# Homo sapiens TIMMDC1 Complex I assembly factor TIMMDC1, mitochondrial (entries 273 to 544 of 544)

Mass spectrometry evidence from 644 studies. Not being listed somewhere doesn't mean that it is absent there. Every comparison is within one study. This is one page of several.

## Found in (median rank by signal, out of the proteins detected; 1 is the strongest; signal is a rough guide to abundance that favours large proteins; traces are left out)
* RPMI-8226 cells | rank 3500 of 6200 (2 studies, 2600 to 4400)
* T-ALL cells | rank 3800 of 7500 (1 study)
* RS4;11 cells | rank 3400 of 5800 (1 study)
* HFFF2 cells (Homo sapiens with Human betaherpesvirus 5) | rank 3700 of 6800 (1 study)
* Jurkat cells | rank 3900 of 7500 (8 studies, middle half 3700 to 4300)
* neurons | rank 3400 of 5800 (1 study)
* medulloblastoma tumor | rank 4100 of 8300 (1 study)
* trophoblast stem cells | rank 3200 of 5200 (2 studies, 2300 to 4100)
* A549-hACE2 cells (Homo sapiens with Severe acute respiratory syndrome coronavirus 2) | rank 3700 of 6700 (1 study)
* RCC4 cells | rank 3600 of 6300 (1 study)
* KM12 cells | rank 3300 of 5500 (2 studies, 2500 to 4100)
* iPSC-derived microglia | rank 3700 of 6700 (2 studies, 3400 to 4000)
* osteosarcoma cells | rank 3800 of 7100 (1 study)
* SW620 cells | rank 3900 of 7300 (2 studies, 3200 to 4600)
* EA.hy926 cells | rank 4000 of 7900 (2 studies, 3900 to 4100)
* DLD-1 cells | rank 4400 of 9300 (2 studies, 4100 to 4600)
* CD8+ CAR-T cells | rank 3600 of 6400 (1 study)
* fibroblasts | rank 3900 of 7300 (3 studies, 3400 to 5100)
* temporal cortex | rank 3000 of 4300 (1 study)
* bronchial epithelial cells | rank 3400 of 5500 (1 study)
* lentoid bodies | rank 4200 of 8700 (1 study)
* double-positive cells | rank 3500 of 5800 (1 study)
* Ewing sarcoma cells | rank 3900 of 7300 (1 study)
* dermal microvascular endothelial cells | rank 3700 of 6700 (2 studies, 3000 to 4400)
* bronchial epithelial cells (Homo sapiens with Severe acute respiratory syndrome coronavirus 2) | rank 3300 of 5400 (1 study)
* fibroblasts (Homo sapiens with Murine respirovirus) | rank 3900 of 7300 (1 study)
* dermal fibroblasts | rank 3600 of 6200 (4 studies, 1300 to 3900)
* MOLM-13 cells | rank 4000 of 7600 (2 studies, 3200 to 4800)
* trophectoderm-like cells | rank 4300 of 8600 (1 study)
* SD-1 cells | rank 3500 of 5700 (1 study)
* iPSC-derived retinal pigment epithelium | rank 4000 of 7600 (1 study)
* esophagus | rank 3500 of 5900 (2 studies, 3400 to 3600)
* COR-L24 cells | rank 4200 of 8500 (1 study)
* colorectal tumor | rank 4600 of 10000 (1 study)
* pancreatic neuroendocrine neoplasm | rank 3800 of 7000 (1 study)
* colon mucosa | rank 3100 of 4600 (2 studies, 2800 to 3400)
* LGG275 astrocytoma cells | rank 3400 of 5300 (1 study)
* KBM-7 cells | rank 4000 of 7500 (1 study)
* SK-MEL-147 cells | rank 4100 of 8000 (1 study)
* HUVEC | rank 3700 of 6500 (3 studies, 3400 to 6000)
* LM3 cells | rank 3400 of 5300 (1 study)
* T2 cells | rank 3200 of 4700 (1 study)
* Panc-1 cells | rank 3800 of 6600 (5 studies, 2700 to 3800)
* LS1034 cells | rank 4100 of 7900 (1 study)
* KM12SM cells | rank 3800 of 6700 (1 study)
* LP-1 cells | rank 4200 of 8100 (1 study)
* MRC-5 cells | rank 3600 of 5900 (1 study)
* skin fibroblasts | rank 3600 of 5800 (2 studies, 1600 to 5600)
* induced hepatocytes | rank 3600 of 5900 (1 study)
* NCI-H929 cells | rank 4300 of 8500 (1 study)
* iPSC-derived myoblasts | rank 3600 of 5700 (1 study)
* TT cells | rank 4200 of 8100 (1 study)
* bronchial epithelial cells (Homo sapiens with Severe acute respiratory syndrome-related coronavirus) | rank 3500 of 5400 (1 study)
* Hep3B2.1-7 cells | rank 3800 of 6600 (1 study)
* cervical squamous cell carcinoma cells | rank 3800 of 6300 (1 study)
* ovarian tumor | rank 4100 of 7300 (3 studies, 3700 to 4200)
* iPSC-derived endothelial cells | rank 3900 of 6700 (1 study)
* A2780 cells | rank 4100 of 7600 (2 studies, 3300 to 5000)
* pancreatic stroma | rank 3500 of 5300 (1 study)
* cholangiocytes | rank 4100 of 7500 (1 study)
* TEX cells | rank 3900 of 6800 (1 study)
* ME-1 cells | rank 3600 of 5800 (1 study)
* kidney tubulointerstitium | rank 3900 of 6800 (1 study)
* AC16 cells | rank 3800 of 6500 (2 studies, 3800 to 3900)
* LS174T cells | rank 3700 of 6000 (1 study)
* MRC-5 cells (Homo sapiens with Simian adenovirus Y25 with Severe acute respiratory syndrome coronavirus 2) | rank 3700 of 5900 (1 study)
* HPNE cells | rank 3400 of 4900 (1 study)
* skin organoid epidermis | rank 4000 of 7100 (1 study)
* THP-1 cells (Homo sapiens with Semliki Forest virus) | rank 3400 of 4900 (1 study)
* peripheral blood leukemia cells | rank 3600 of 5500 (1 study)
* SW1463 cells | rank 4500 of 8600 (1 study)
* Calu-3 cells (Homo sapiens with Severe acute respiratory syndrome coronavirus 2) | rank 4200 of 7500 (2 studies, 3600 to 4800)
* U251 cells | rank 3600 of 5400 (1 study)
* HFF-1 cells | rank 4100 of 7200 (2 studies, 3400 to 4800)
* H460 cells | rank 3900 of 6500 (1 study)
* fibroblasts (Homo sapiens with human cytomegalovirus) | rank 4000 of 6600 (1 study)
* testis | rank 3700 of 5700 (1 study)
* GP2d cells | rank 4000 of 6700 (1 study)
* H4 cells | rank 3500 of 5100 (1 study)
* HFFF-TERT fibroblasts (Homo sapiens with Human betaherpesvirus 5) | rank 4400 of 7800 (1 study)
* NCI-H2030 cells | rank 4000 of 6500 (2 studies, 3500 to 4500)
* UT-7 cells | rank 3800 of 5900 (1 study)
* OVCAR-8 cells | rank 3800 of 6000 (1 study)
* peripheral blood AML blasts | rank 3700 of 5500 (1 study)
* lung adenocarcinoma cells | rank 4200 of 7100 (2 studies, 2900 to 5500)
* OCI-Ly1 cells | rank 4400 of 7900 (1 study)
* Panc 10.05 cells | rank 3700 of 5500 (1 study)
* osteoblasts | rank 4200 of 7100 (1 study)
* HFFF2 cells | rank 4100 of 6700 (1 study)
* prostate cancer organoids | rank 4200 of 7100 (1 study)
* DU145 cells | rank 3900 of 6000 (1 study)
* Merkel cell carcinoma xenograft tumor (Homo sapiens with Mus musculus) | rank 5200 of 11000 (1 study)
* A-498 cells | rank 4400 of 7400 (1 study)
* melanoma | rank 4300 of 7300 (1 study)
* SNU-423 cells | rank 4100 of 6600 (1 study)
* T24 cells | rank 4500 of 7700 (2 studies, 4000 to 4900)
* glioblastoma cells | rank 4700 of 8700 (2 studies, 3900 to 5600)
* mesangial cells | rank 4200 of 6800 (1 study)
* HPAC cells | rank 4000 of 6100 (1 study)
* pluripotent stem cells | rank 3900 of 5600 (1 study)
* H441 cells | rank 4500 of 7700 (2 studies, 3900 to 5200)
* SKOV3-IP1 cells | rank 4100 of 6300 (1 study)
* GAMG cells | rank 4300 of 7000 (2 studies, 4100 to 4500)
* peripheral blood mononuclear cells | rank 4100 of 6300 (2 studies, 3800 to 4500)
* jejunal mucosa | rank 4200 of 6400 (1 study)
* breast | rank 4000 of 5900 (1 study)
* cultured breast cell line | rank 4400 of 6900 (1 study)
* lung tumor | rank 4300 of 6600 (3 studies, 2400 to 4400)
* colon organoids | rank 4600 of 7500 (1 study)
* metastatic pancreatic ductal adenocarcinoma tumor | rank 4500 of 7000 (1 study)
* iPSC-derived midbrain dopaminergic neurons | rank 4500 of 6800 (2 studies, 4100 to 4800)
* JJN-3 cells | rank 5000 of 8400 (1 study)
* head and neck squamous cell carcinoma tumor | rank 5200 of 9200 (1 study)
* hTERT RPE-1 cells | rank 4600 of 7100 (1 study)
* intestinal organoid monolayers (Homo sapiens with microbial community) | rank 4400 of 6300 (1 study)
* colon goblet cells | rank 4500 of 6800 (1 study)
* HEK293 Flp-In cells | rank 5100 of 8400 (1 study)
* HMy2.C1R cells | rank 4900 of 7700 (1 study)
* jejunal enteroids | rank 4600 of 6700 (1 study)
* HT-29 cells | rank 5000 of 7500 (5 studies, 1800 to 5600)
* OPM-2 cells | rank 5200 of 8100 (1 study)
* pancreatic tumor | rank 5300 of 8200 (2 studies, 5200 to 5300)
* LM2 cells | rank 5000 of 7400 (1 study)
* iPSC-derived neural cells | rank 5400 of 8300 (1 study)
* MD55A3 cells | rank 5200 of 7700 (1 study)
* 1BR3-hTERT cells | rank 5200 of 7400 (1 study)
* KCNR cells | rank 5700 of 8700 (1 study)
* D283 Med cells | rank 6400 of 9600 (1 study)

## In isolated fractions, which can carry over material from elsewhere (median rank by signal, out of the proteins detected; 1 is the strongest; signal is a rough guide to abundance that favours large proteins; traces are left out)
* K562 cells, mitochondria | rank 410 of 3100 (1 study)
* induced pluripotent stem cells, mitochondria-enriched membranes | rank 440 of 3300 (1 study)
* SK-N-AS cells, plasma membrane | rank 630 of 4400 (1 study)
* HAP1 cells, mitochondria | rank 550 of 2700 (1 study)
* HCT116 cells, mitochondria | rank 560 of 2700 (1 study)
* HEK293T cells, mitochondria | rank 570 of 2800 (3 studies, 490 to 730)
* SHEP21N cells, membranes | rank 720 of 3200 (1 study)
* HEK293 cells, mitochondria | rank 800 of 3400 (5 studies, 530 to 920)
* PC-3 cells, membranes | rank 930 of 4600 (1 study)
* SH-SY5Y cells, mitochondria | rank 790 of 3000 (1 study)
* IMR-5 cells, plasma membrane | rank 1100 of 4500 (1 study)
* SK-N-BE(2)-C cells, plasma membrane | rank 1100 of 4900 (1 study)
* brain white matter, myelin | rank 1100 of 4600 (1 study)
* neuroblastoma xenograft, plasma membrane | rank 1100 of 4400 (1 study)
* SH-SY5Y cells, plasma membrane | rank 1400 of 4600 (1 study)
* glioblastoma cells, mitochondria-associated membranes | rank 2200 of 7500 (1 study)

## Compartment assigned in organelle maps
* mitochondrion | U2OS cells, NCI-H1568 cells, NCI-H1975 cells, NCI-H2009 cells, NCI-H727 cells, Flp-In 293 cells, MRC-5 cells, fibroblasts, liver, HEK293 cells, SGBS adipocytes, THP-1 cells, iNeurons, A549 cells

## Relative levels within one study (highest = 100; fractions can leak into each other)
* HCC1937 cells 100, HCC70 cells 71, HCC1569 cells 69, LCC2 cells 68, down to SK-BR-3 cells 56
* MM6 cells 100, ML-2 cells 94, OCI-AML3 cells 89, SIG-M5 cells 82, down to UT-7 cells 33
* G-361 cells 100, SH-4 cells 68, SK-MEL-3 cells 43, SK-MEL-1 cells 34, down to RPMI-7951 cells 27
* Kasumi-10 cells 100, P12-ICHIKAWA cells 83, CCRF-CEM cells 81, MOLT-3 cells 77, down to COG-LL-394h cells 23
* SU.86.86 cells 100, KYSE-270 cells 93, COR-L24 cells 40, TT cells 37
* SK-N-AS cells 100, CAL-33 cells 77, HEK293T cells 77, Jurkat cells 37
* HEK293T cells 100, HCT116 cells 68, RPE1 cells 59, U2OS cells 50
* PLC/PRF/5 cells 100, Hep3B cells 77, Huh7 cells 46, HepG2 cells 39, down to SNU-387 cells 25
* A431 cells 100, SK-MEL-2 cells 64, NCI-H1975 cells 55, LPS141 cells 52, down to NCI-H2030 cells 26
* PLC/PRF/5 cells 100, Hep3B cells 77, PH5CM-LTb1 cells 47, Huh7 cells 47, down to SNU-387 cells 25
* fractions of HEK293T cells: SEC61b-positive ER membrane vesicles 100, whole 98, microsomes 44
* fractions of MDA-MB-231 cells: blebbisomes 100, motile vesicles 77, large extracellular vesicles 19

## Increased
* human 22Rv1 prostate cancer cells vs human RWPE-1 benign prostate epithelial cells; 22Rv1 prostate cancer cells vs benign RWPE-1 cells, both in MEM: 2.3x (n=3)
* human A1847 ovarian cancer cells; dBET6-resistant vs parental: 1.8x (n=4)
* human A375 melanoma cells; A922500 (DGAT1 inhibitor, 72 h) vs untreated: 2x (n=3)
* human ASC/TERT1 adipose-derived mesenchymal stem cells carrying an empty vector; osteogenic induction for 14 days vs growth medium (day 0), mock control cells: 2.4x (n=3)
* human ASC/TERT1 adipose-derived mesenchymal stem cells carrying a control shRNA vector; osteogenic induction for 14 days vs growth medium (day 0), control shRNA cells: 3.3x (n=3)
* primary B cells isolated from human peripheral blood and cultured; EBV infection (2 days) vs uninfected: 1.4x (n=3)
* primary B cells isolated from human peripheral blood and cultured; EBV infection (4 days) vs uninfected: 1.7x (n=3)
* primary B cells isolated from human peripheral blood and cultured; EBV infection (7 days) vs uninfected: 1.7x (n=3)
* primary B cells isolated from human peripheral blood and cultured; EBV infection (14 days) vs uninfected: 1.8x (n=3)
* primary B cells isolated from human peripheral blood and cultured; EBV infection (28 days) vs uninfected: 1.8x (n=3)
* normal human dermal fibroblasts cultured in vitro; conversion into adipocyte-like cells vs non-converted fibroblasts: 3.2x (n=6)
* human neocortex-derived neuroepithelial stem cell cultures; 30 days of differentiation vs undifferentiated stem cells: 3.3x (n=3)
* human neocortex-derived neuroepithelial stem cell cultures; 60 days of differentiation vs undifferentiated stem cells: 3.4x (n=3)
* human neocortex-derived neuroepithelial stem cell cultures; 90 days of differentiation vs undifferentiated stem cells: 3.4x (n=3)
* human neocortex-derived neuroepithelial stem cell cultures; 120 days of differentiation vs undifferentiated stem cells: 1.8x (n=2)
* adipocytes differentiated in culture from stromal vascular fraction cells of human subcutaneous adipose tissue; rosiglitazone vs solvent control: 4.3x (n=7)
* laser-microdissected epithelial cells from human fallopian tube lesions and high-grade serous carcinoma; invasive carcinoma vs FOXJ1-negative epithelium: 1.7x (n=6)
* human HEK293T cells; NDUFAF1 knockout vs wild type: 1.5x (n=3)
* human HEK293T cells; NDUFB10 knockout vs wild type: 1.6x (n=3)
* 3D spheroids of primary human hepatocytes; serum-free substitute vs fetal bovine serum at seeding, 1 week culture: 1.6x (n=4)
* human HFF-1 foreskin fibroblasts; HCMV infection (72 h) vs mock, in wild-type cells: 2x (n=4)
* human HFF-1 foreskin fibroblasts; HCMV infection (72 h) vs mock, in ZAP knockout cells: 1.6x (n=4)
* human IMR-32 neuroblastoma cells stably transduced with shRNA lentivirus; PHLDA1 silencing vs control shRNA: 1.9x (n=5)
* human induced pluripotent stem cells 201B7 vs human dermal fibroblasts HDF1388 in culture; iPSC 201B7 vs parental dermal fibroblasts: 1.5x (n=3)
* adjacent non-tumour kidney tissue from patients with chromophobe renal cell carcinoma; chromophobe renal cell carcinoma tumour vs adjacent healthy kidney tissue: 5.4x (n=10)
* liver tissue from patients with hepatocellular carcinoma; hepatocellular carcinoma tumor vs adjacent non-tumor tissue: 1.9x (n=124)
* immune cell-depleted cell pellets (tumor, hepatocyte and stromal cells) from liver tissue of patients with hepatocellular carcinoma; hepatocellular carcinoma tumor vs adjacent non-tumorous liver: 2.3x (n=29)
* human LNCaP prostate cancer cells vs human RWPE-1 benign prostate epithelial cells; LNCaP prostate cancer cells vs benign RWPE-1 cells, both in MEM: 3x (n=3)
* membrane proteins from human lung adenocarcinoma cell lines; CL1-5 cell line vs CL1-0 cell line: 1.8x (n=3)
* human MCF7 breast cancer cells; tamoxifen-resistant (TAMR) cells with 4-hydroxytamoxifen vs parental cells in normal medium: 1.5x (n=3)
* human MCF7 breast cancer cells; long-term estrogen deprivation vs parental regular medium: 1.6x (n=3)
* human MDA-MB-231 triple-negative breast cancer cells; radioresistant vs parental (radiosensitive): 1.9x (n=3)
* WHO grade I meningioma tumour tissue from patients; formalin-fixed paraffin-embedded vs fresh frozen preservation: 3.4x (n=8)
* human pancreatic ductal adenocarcinoma cells; JWJ-01-306 (5 days) vs DMSO: 1.5x (n=3)
* human PC3 prostate cancer cells vs human RWPE-1 benign prostate epithelial cells; PC3 prostate cancer cells vs benign RWPE-1 cells, both in MEM: 2.2x (n=3)
* in vitro differentiated human SGBS adipocytes; rosiglitazone vs DMSO (8 days): 1.6x (n=3)
* human SH-SY5Y neuroblastoma cells; retinoic acid in 10% FBS for 6 days vs undifferentiated: 3.6x (n=3)
* human SH-SY5Y neuroblastoma cells; retinoic acid then retinoic acid plus TPA in 10% FBS for 6 days vs undifferentiated: 2.3x (n=3)
* human SH-SY5Y neuroblastoma cells; retinoic acid then retinoic acid plus TPA in 3% FBS for 6 days vs undifferentiated: 2x (n=3)
* human SH-SY5Y neuroblastoma cells; differentiation for 10 days vs undifferentiated, wild type: 3.1x (n=3)
* in vitro stimulated primary human T cells; chronic vs acute stimulation at day 6: 3.3x (n=3)
* PMA-differentiated human THP-1 macrophages vs human THP-1 cells; PMA-differentiated M0 macrophages vs undifferentiated THP-1 monocytes: 1.7x (n=3)
* human U2OS osteosarcoma cells; Nutlin-3a (24 h) vs DMSO, in RFX7 knock-out cells: 1.7x (n=10)
* human UM-Chor1 chordoma cells expressing Cas9; TBXT-inhibiting DARPin D4 vs control DARPin E3_5, both with non-targeting sgRNA: 2.8x (n=3)
* human UM-Chor1 chordoma cells expressing Cas9; TBXT-inhibiting DARPin D4 vs control DARPin E3_5, both with IGFBP3 knockout: 2x (n=3)

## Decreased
* human A375 melanoma cells; CR-1-31-B (10 nM, 36 h) vs DMSO: 2.6x (n=4)
* BRAF-inhibitor-resistant human A375R melanoma cells selected with PLX4032; CR-1-31-B (10 nM, 36 h) vs DMSO: 3.6x (n=4)
* human A549-ACE2 cells; SARS-CoV-2 infection (24 h) vs uninfected: 1.4x (n=2)
* human acute myeloid leukaemia cells; TGS1 knockdown vs control shRNA: 1.7x (n=3)
* human BT-549 breast cancer cells vs human MCF-10A breast epithelial cells; BT-549 triple-negative breast cancer cells vs non-tumorigenic MCF-10A cells: 2.8x (n=9)
* human Calu-3 cells; SARS-CoV-2 infection (24 h) vs mock: 1.8x (n=3)
* 10-week cortical organoids differentiated from human induced pluripotent stem cells vs human induced pluripotent stem cells (UCLiOO017-A-1 line); cortical organoids (IDMA medium) vs undifferentiated iPSCs: 3.4x (n=3)
* 10-week cortical organoids differentiated from human induced pluripotent stem cells vs human induced pluripotent stem cells (UCLiOO017-A-1 line); cortical organoids (BrainPhys medium) vs undifferentiated iPSCs: 2.4x (n=3)
* embryoid bodies differentiated from human hi12 iPSCs vs human hi12 induced pluripotent stem cells; embryoid bodies vs iPSCs: 1.5x (n=3)
* embryoid bodies differentiated from human H9 embryonic stem cells vs human H9 embryonic stem cells; embryoid body differentiation vs undifferentiated stem cells: 1.4x (n=3)
* human HEK293 cells; COX6B1 knockout vs wild type: 1.6x (n=3)
* human HEK293T cells; chronic heat stress 39 °C for 4 days vs 37 °C, Hsp90α knockout: 1.6x (n=3)
* human HEK293T cells; TIMMDC1 knockout vs wild type: quantified only in wild type (n=3)
* human hiPSC-derived Ngn2-induced neurons vs human hiPSCs; Ngn2-induced neurons (18 days) vs hiPSCs: 2.6x (n=2)
* macrophages differentiated from human induced pluripotent stem cells; IFNγ plus LPS vs IL-4 (48 h): 1.9x (n=3)
* human KOLF2.1J iPSCs differentiated into neurons in culture; day 7 of neuronal differentiation vs undifferentiated iPSCs: 3x (n=5)
* human KOLF2.1J iPSCs differentiated into neurons in culture; day 10 of neuronal differentiation vs undifferentiated iPSCs: 3x (n=5)
* human KOLF2.1J iPSCs differentiated into neurons in culture; day 14 of neuronal differentiation vs undifferentiated iPSCs: 3.2x (n=5)
* human KOLF2.1J iPSCs differentiated into neurons in culture; day 21 of neuronal differentiation vs undifferentiated iPSCs: 3.9x (n=5)
* human KOLF2.1J iPSCs differentiated into neurons in culture; day 28 of neuronal differentiation vs undifferentiated iPSCs: 6.9x (n=5)
* human Ff-I01 iPSCs differentiated into hepatocyte-like cells in 2D culture; day 9 of differentiation vs day 0 iPSCs: 1.5x (n=3)
* human Ff-I01 iPSCs differentiated into hepatocyte-like cells in 2D culture; day 11 of differentiation vs day 0 iPSCs: 1.4x (n=3)
* human K029A melanoma cells; chronic BRAF-inhibitor resistant vs parental, both DMSO-treated: 1.5x (n=3)
* human MCF7 breast cancer cells; STARD7 shRNA knockdown vs control shRNA: 1.5x (n=3)
* human MDA-MB-231 breast cancer cells vs human MCF-10A breast epithelial cells; MDA-MB-231 triple-negative breast cancer cells vs non-tumorigenic MCF-10A cells: 5.5x (n=9)
* human MDA-MB-435 cells; CPYPP (10 µM, 24 h) vs untreated: 2.1x (n=2)
* mitochondria isolated from COX4I1-knockout human MOLM-13 leukemia cells; wild-type COX4I1 cDNA vs empty vector: 1.6x (n=3)
* human pluripotent stem cells differentiating into cerebral organoids; 4 days vs 0 min of differentiation: 1.3x (n=4)
* human pluripotent stem cells differentiating into cerebral organoids; 8 days vs 0 min of differentiation: 1.3x (n=4)
* human SUM159 breast cancer cells; MZ1-resistant vs parental: 1.5x (n=4)
* human THP-1 cells; Semliki Forest virus infection vs mock: 2x (n=4)

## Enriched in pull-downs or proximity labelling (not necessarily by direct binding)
* anti-HA pull-downs from human A549 cells constitutively expressing HA-tagged proteins; HA-ATL3 pull-down vs HA tag alone, mock-infected: 4.3x (n=4)
* anti-FLAG pull-downs from human AC16 cardiomyocytes; FLAG-PLIN5 pull-down vs FLAG-β-Gal pull-down: 2.7x (n=3)
* anti-GFP pull-downs from human ERCC1-deficient cells expressing GFP constructs; GFP-ERCC1 R156W pull-down vs GFP alone, untreated: 2.2x (n=4)
* streptavidin pull-downs of mitochondrial fractions from human cultured cells expressing TurboID (BF) fusions; NDUFA9 pull-down vs mitochondrial-targeted control, empty vector, DMSO: 3.4x (n=3)
* anti-FLAG pull-downs from human HaCaT keratinocytes expressing FLAG-tagged dengue virus envelope protein; wild-type envelope pull-down vs control pull-down: 6.6x (n=3)
* anti-FLAG pull-downs from human HaCaT keratinocytes expressing FLAG-tagged dengue virus envelope protein; E273T envelope pull-down vs control pull-down: 9.7x (n=3)
* Sec61b pull-downs from human HEK293 cells; wild-type Sec61b pull-down vs control pull-down: 6.8x (n=2)
* Sec61b pull-downs from human HEK293 cells; wild-type Sec61b pull-down with ER stress-inducing drug vs control pull-down: 7.6x (n=2)
* anti-Strep pull-downs from human HEK293 Flp-In T-REx cells inducibly expressing SH-tagged bait; SH-SZT2 pull-down (starved) vs SH-GFP pull-down: 7.9x (n=6)
* anti-FLAG pull-downs from human Flp-In T-REx HEK293 cells inducibly expressing V5-FLAG-tagged GCase or empty vector; wild-type GCase pull-down vs empty vector control: 5.2x (n=2)
* anti-FLAG pull-downs from human HEK293 cells; FLAG-SFXN4 pull-down vs control pull-down: 670x (n=3)
* streptavidin pull-downs of biotin-labelled proteins from human HEK293 cells expressing mitochondrial matrix-targeted APEX2; MTS-APEX2 labelling pull-down vs negative control: quantified only in MTS-APEX2 (n=3)
* anti-FLAG pull-downs of mitochondria from human HEK293 Flp-In T-REx cells; FLAG-TOM20 pull-down vs control pull-down: 2x (n=4)
* anti-HA pull-downs from human HEK293 cells; CPOX-HA pull-down vs mock: quantified only in CPOX-HA (n=4)
* anti-FLAG pull-downs from human HEK293 cells; PKA C alpha W197R pull-down vs negative control: quantified only in PKA Ca W197R (n=2)
* GFP-Trap pull-downs from human HEK293T cells transiently expressing split-Venus constructs; ARL6IP1-FAM134B heterodimer (V1-ARL6IP1/V2-FAM134B) pull-down vs Venus control: 2.1x (n=3)
* anti-Flag pull-downs from human HEK293T cells; Flag-p62 pull-down vs empty vector pull-down: quantified only in Flag-p62 (n=3)
* anti-FLAG pull-downs from mitochondria of human HEK293T cells; TOMM22-FLAG pull-down vs empty vector pull-down, both after tBu-PhoX crosslinking: 3.5x (n=5)
* anti-His pull-downs from human HEK293T Flp-In T-REx cells after DSP cross-linking and digitonin lysis; AFG3L2-His pull-down vs cells without His-tagged bait: 18x (n=4)
* anti-His pull-downs from human HEK293T Flp-In T-REx cells after DSP cross-linking and digitonin lysis; AFG3L2 E408Q-His pull-down vs cells without His-tagged bait: 10x (n=4)
* anti-FLAG pull-downs from human Huh7 cells expressing FLAG-tagged dengue virus envelope protein; wild-type envelope pull-down vs control pull-down: 21x (n=3)
* anti-FLAG pull-downs from human Huh7 cells expressing FLAG-tagged dengue virus envelope protein; E273T envelope pull-down vs control pull-down: 29x (n=3)
* GFP-Trap pull-downs from lentivirally transduced human HUVECs; mEGFP-SEC22B pull-down vs mEGFP alone pull-down: quantified only in SEC22B-GFP (n=3)
* anti-HSP27 immunoprecipitations from human LNCaP prostate cancer cells; HSP27 immunoprecipitation vs beads-only control: 3.4x (n=3)
* anti-HSP27 immunoprecipitations from human PC-3 prostate cancer cells; HSP27 immunoprecipitation vs beads-only control: 7.4x (n=3)
* APEX2 proximity-labelling streptavidin pull-downs from human U2OS Flp-In T-REx cells expressing mitochondria-anchored FRB-FIS1; APEX2-ULK1-K46I vs APEX2 alone, both tethered to mitochondria: 7x (n=3)

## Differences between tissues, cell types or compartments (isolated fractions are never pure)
* Homo sapiens CD4+ T cells; membrane/organelle fraction vs cytosol, resting cells: 2.9x higher (n=3)
* cortical brain tissue of healthy adult humans; isolated cerebral vessels vs bulk cortical tissue: 6.6x higher (n=4)
* human HEK293T cells expressing cleavable epitope-tagged REEP5; microsomes vs cell lysate: 1.7x lower (n=3)
* human HEK293T cells expressing cleavable epitope-tagged SEC61b; microsomes vs cell lysate: 2.2x lower (n=3)
* Homo sapiens; hepatic stellate cells vs hepatocytes: 3.4x lower (n=3)
* Homo sapiens; liver sinusoidal endothelial cells vs hepatocytes: 2.4x lower (n=3)
* extracellular vesicles from human MDA-MB-231 breast cancer cells; MoVes vs small EVs: quantified only in MoVes (n=3)
* human neural stem cells; nucleus vs whole cell input: 1.5x lower (n=4)
* Homo sapiens; hSYN1::dTomato+ neurons vs SOX2::EGFP+ progenitors at day 60: 1.4x higher (n=3)
* Homo sapiens; PC3 vs 22RV1 cells, both vehicle controls in full medium: 2.7x higher (n=2)

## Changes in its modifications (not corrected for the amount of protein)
* S277 phosphorylation (Q9NPL8): human OVCAR5 ovarian cancer cells; cisplatin for 24 h vs untreated, V5-CT45 cells: 5.6x lower (n=4)
* Y113 tyrosine phosphorylation (Q9NPL8): human TMD8 B-cell lymphoma cells expressing analog-sensitive CSK-T266G; 3-IB-PP1 (15 min) vs DMSO: 1.9x lower (n=2)
* Y113 tyrosine phosphorylation (Q9NPL8): human TMD8 B-cell lymphoma cells; CSK inhibitor (15 min) vs DMSO: 1.5x higher (n=3)